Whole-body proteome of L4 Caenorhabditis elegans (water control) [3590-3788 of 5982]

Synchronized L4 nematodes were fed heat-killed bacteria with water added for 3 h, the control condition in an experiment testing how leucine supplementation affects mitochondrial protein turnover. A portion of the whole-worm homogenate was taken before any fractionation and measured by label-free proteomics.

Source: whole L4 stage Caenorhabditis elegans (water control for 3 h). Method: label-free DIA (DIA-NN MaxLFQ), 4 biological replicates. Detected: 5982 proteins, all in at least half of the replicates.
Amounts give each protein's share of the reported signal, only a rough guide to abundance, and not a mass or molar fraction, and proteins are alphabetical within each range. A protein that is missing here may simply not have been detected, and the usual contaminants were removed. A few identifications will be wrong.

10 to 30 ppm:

| id | name |
| --- | --- |
| acox-1.4 | Acyl-coenzyme A oxidase acox-1.4 |
| add-2 | Adducin-related protein 2 |
| aho-3 | Alpha/beta hydrolase domain-containing protein aho-3 |
| algn-9 | Alpha-1,2-mannosyltransferase algn-9 |
| atat-2 | Alpha-tubulin N-acetyltransferase 2 |
| B0496.3f | Protein kinase domain-containing protein |
| bli-4 | Endoprotease bli-4 |
| bud-13 | BUD13 homolog |
| C01H6.4 | Flavin-containing monooxygenase |
| C03F11.3 | Uncharacterized protein C03F11.3 |
| C07G1.4a |  |
| C08E8.4 | NADAR domain-containing protein |
| C09G9.1a |  |
| C11H1.5 |  |
| C15H9.4 |  |
| C16E9.4a | Innexin |
| C18E9.5 |  |
| C23H3.3b | KH domain-containing protein |
| C24F3.4a | Glutamine-dependent NAD(+) synthetase |
| C33A12.6a | UDP-glucuronosyltransferase |
| C33H5.8 | RPAP3_C domain-containing protein |
| C34E10.10 |  |
| C34E11.1 | ENTH domain-containing protein |
| C34H4.2 |  |
| C35D10.14 |  |
| C36B1.3 | RPOLD domain-containing protein |
| C38H2.2 | Glycoprotein-N-acetylgalactosamine 3-beta-galactosyltransferase 1 |
| C39E9.11 |  |
| C44C10.9a |  |
| C46E10.4 |  |
| C48E7.3 |  |
| C49A1.10 |  |
| C52A10.1 | Carboxylic ester hydrolase |
| C53D6.4a | Thioredoxin domain-containing protein |
| C54G10.3a |  |
| C54G7.2 |  |
| C55B7.5 |  |
| C56A3.2a |  |
| ccf-1 | CCR4-NOT transcription complex subunit 7 |
| cdk-12 | Cyclin-dependent kinase 12 |
| ced-2 | Cell death abnormality protein 2 |
| ced-7 | ABC transporter ced-7 |
| ceeh-2 | Epoxide hydrolase 2 |
| cep-1 | Transcription factor cep-1 |
| cids-1 | CID domain-containing protein 1 |
| cnp-2 | Calcineurin-interacting protein 2 |
| cst-1 | Serine/threonine-protein kinase cst-1 |
| cul-4 | Cullin-4 |
| cwf-19L1 | CWF19-like protein 1 homolog |
| dec-7 | Defecation cycle abnormal dec-7 |
| E02H1.5 | Uncharacterized protein E02H1.5 |
| endu-1 | Endoribonuclease endu-1 |
| exos-4.1 | Putative exosome complex component RRP41 |
| F01G10.2 |  |
| F07A11.4a | Ubiquitin carboxyl-terminal hydrolase |
| F09C3.2 |  |
| F10C2.4 | DNA polymerase delta catalytic subunit |
| F10G7.10 | E3 ubiquitin-protein ligase |
| F12F6.7 | Probable DNA polymerase delta small subunit |
| F17C11.12a | MFS domain-containing protein |
| F21D5.5 | Uncharacterized protein F21D5.5 |
| F25B5.5 | CDK5RAP1-like protein |
| F25G6.2 |  |
| F26E4.4 |  |
| F27D4.2a |  |
| F29D10.4 |  |
| F33D4.7 | ER membrane protein complex subunit 6 |
| F33E11.6a | PHD-type domain-containing protein |
| F33G12.3 |  |
| F40G9.5 |  |
| F41E6.6 |  |
| F43G9.3 |  |
| F45F2.10 | ANK_REP_REGION domain-containing protein |
| F53E10.1 | MOSC domain-containing protein |
| F54E4.1a | WD_REPEATS_REGION domain-containing protein |
| F55D12.1 |  |
| F55F3.2a | Carboxylic ester hydrolase |
| F55G11.4 | CUB_2 domain-containing protein |
| F57C9.5 | HORMA domain-containing protein |
| F58G11.5 |  |
| fis-2 | FIS1-related protein fis-2 |
| fli-1 | Protein flightless-1 homolog |
| gpcp-2 | Putative glycerophosphocholine phosphodiesterase GPCPD1 homolog 2 |
| gtf-2A2 | Transcription initiation factor IIA subunit 2 |
| H11E01.3c |  |
| H14N18.3 |  |
| H20J04.9 | Methyltransf_11 domain-containing protein |
| H24K24.5a | Flavin-containing monooxygenase |
| hmr-1 | Cadherin-related hmr-1 |
| hsp-16.1 | Heat shock protein Hsp-16.1/Hsp-16.11 |
| ina-1 | Integrin alpha ina-1 |
| itr-1 | Inositol 1,4,5-trisphosphate receptor itr-1 |
| K07A1.9a | Arginyl-tRNA--protein transferase 1 |
| K07A12.4a | Tr-type G domain-containing protein |
| lin-23 | F-box/WD repeat-containing protein lin-23 |
| lin-5 | Spindle apparatus protein lin-5 |
| M01B12.4a |  |
| M01E11.2 | DUF1716 domain-containing protein |
| M05B5.4 |  |
| max-2 | Serine/threonine-protein kinase max-2 |
| mdt-15 | Mediator of RNA polymerase II transcription subunit 15 |
| mek-1 | Dual specificity mitogen-activated protein kinase kinase mek-1 |
| mep-1 | MOG interacting and ectopic P-granules protein 1 |
| mix-1 | Mitotic chromosome and X-chromosome-associated protein mix-1 |
| moc-3 | Adenylyltransferase and sulfurtransferase MOCS3 |
| nol-9 | Polynucleotide 5'-hydroxyl-kinase nol-9 |
| nstp-10 | GDP-fucose transporter |
| nsy-1 | Mitogen-activated protein kinase kinase kinase nsy-1 |
| oaz-1 | Ornithine decarboxylase antizyme |
| ooc-5 | Torsin-like protein |
| pbo-4 | Na(+)/H(+) exchanger protein 7 |
| pcf-11 | Polyadenylation and cleavage factor homolog 11 |
| pch-2 | Putative pachytene checkpoint protein 2 |
| pkc-3 | Protein kinase C-like 3 |
| popl-1 | Ribonucleases P/MRP protein subunit popl-1 |
| R05D11.8 | DFDF domain-containing protein |
| R05D11.9 |  |
| R11A5.1b | AP-3 complex subunit beta |
| R13D11.4a | N-acetyltransferase domain-containing protein |
| R144.13 | Polyketide_cyc domain-containing protein |
| R166.3 | Uncharacterized protein R166.3 |
| R74.8a |  |
| rom-1 | Rhomboid-related protein 1 |
| rsr-2 | SRRM2 protein homolog rsr-2 |
| rtfo-1 | RNA polymerase-associated protein RTF1 homolog |
| sap-49 | Splicing factor 3B subunit 4 |
| sec-6 | Exocyst complex component 3 |
| sft-1 | SURF1-like protein |
| smg-9 | Nonsense-mediated mRNA decay factor SMG9 |
| T02C5.1a | TNFR-Cys domain-containing protein |
| T03G11.4 | alpha-1,2-Mannosidase |
| T04B2.5 | PNPLA domain-containing protein |
| T05E8.3 |  |
| T10B11.3 | RRM domain-containing protein |
| T10B11.6 |  |
| T12A2.15 | C2 domain-containing protein |
| T14F9.2 |  |
| T16A9.5 |  |
| T18H9.7 |  |
| T21B10.4 |  |
| T23G11.7b |  |
| T27D12.1a | MFS domain-containing protein |
| T27F6.5a | Proline--tRNA ligase |
| T28A11.2 | DUF19 domain-containing protein |
| T28D9.4b |  |
| tag-250 | Putative protein tag-250 |
| tin-13 | Mitochondrial import inner membrane translocase subunit tim-13 |
| trpa-1 | Transient receptor potential cation channel subfamily A member 1 homolog |
| trpp-8 | Trafficking protein particle complex subunit 8 |
| unc-104 | Kinesin-like protein unc-104 |
| vps-16 | Vacuolar protein sorting-associated protein 16 homolog |
| W04D2.6a | PWI domain-containing protein |
| wwp-1 | E3 ubiquitin-protein ligase wwp-1 |
| xnp-1 | Transcriptional regulator ATRX homolog |
| Y104H12D.2 |  |
| Y110A2AR.2d | UBC core domain-containing protein |
| Y111B2A.3 |  |
| Y119D3B.14 | Tr-type G domain-containing protein |
| Y17G7B.11 | Arrestin_C domain-containing protein |
| Y17G7B.3 | Lactamase_B domain-containing protein |
| Y22F5A.3a | Synaptosomal-associated protein |
| Y32F6A.3 | Poly(A) polymerase |
| Y34B4A.10 |  |
| Y37D8A.21 | RRM domain-containing protein |
| Y37H9A.1a |  |
| Y38C1AA.1a | PlsC domain-containing protein |
| Y39A1A.19a | Flavin-containing monooxygenase |
| Y39A1A.22 |  |
| Y40C5A.1 | ZZ-type domain-containing protein |
| Y41C4A.8 |  |
| Y41C4A.9 |  |
| Y43C5A.2 | Fibrinogen C-terminal domain-containing protein |
| Y45G5AM.3a |  |
| Y47G6A.11 | DNA mismatch repair protein |
| Y48C3A.20 | tRNA pseudouridine(55) synthase |
| Y51H1A.5 | Hist_deacetyl domain-containing protein |
| Y52B11A.10 | MI domain-containing protein |
| Y53F4B.15 | zf-C2HC5 domain-containing protein |
| Y53H1C.1a |  |
| Y54F10AL.2a | PINc domain-containing protein |
| Y54F10AR.2 |  |
| Y55F3BR.1 | ATP-dependent RNA helicase DDX1 |
| Y57A10A.16 | Trafficking protein particle complex subunit 5 |
| Y62E10A.24 | Ribonuclease P protein subunit p20 |
| Y71G12B.25a | MFS domain-containing protein |
| Y73B6BL.27 |  |
| Y79H2A.3a |  |
| Y87G2A.19 | LITAF domain-containing protein |
| Y92H12A.5a | DUF2428 domain-containing protein |
| Y92H12BR.6 | SET domain-containing protein |
| ZC168.1 |  |
| ZC204.12 |  |
| ZC443.1 | Aldo_ket_red domain-containing protein |
| ZC449.5 |  |
| ZK1086.1a | PH domain-containing protein |
| ZK370.4 | Patatin-like phospholipase domain-containing protein ZK370.4 |
| ZK40.1 | PlsC domain-containing protein |
| ZK930.1a | Non-specific serine\/threonine protein kinase |
| zmp-3 | Matrix metalloproteinase-C |